Title: MTFR1L (Mitochondrial fission regulator) in Sus scrofa

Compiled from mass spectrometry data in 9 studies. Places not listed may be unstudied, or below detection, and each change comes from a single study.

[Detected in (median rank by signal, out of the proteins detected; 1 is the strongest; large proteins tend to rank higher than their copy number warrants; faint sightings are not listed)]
- granulosa cells [#960 of 4300 (1 study)]
- left ventricle [#2100 of 5000 (1 study)]
- right atrium [#2300 of 5200 (1 study)]
- right ventricle [#2300 of 5000 (1 study)]
- cerebral cortex [#2200 of 4600 (1 study)]
- caudate nucleus [#2500 of 5100 (1 study)]
- heart left ventricle [#2200 of 3500 (1 study)]
- left atrium [#2800 of 5200 (1 study)]
- lung [#3600 of 6100 (1 study)]
- longissimus dorsi muscle [#3300 of 5100 (1 study)]
- pancreas [#3800 of 6500 (2 studies, 3600 to 3900)]
- pancreatic ductal organoids [#4500 of 8300 (1 study)]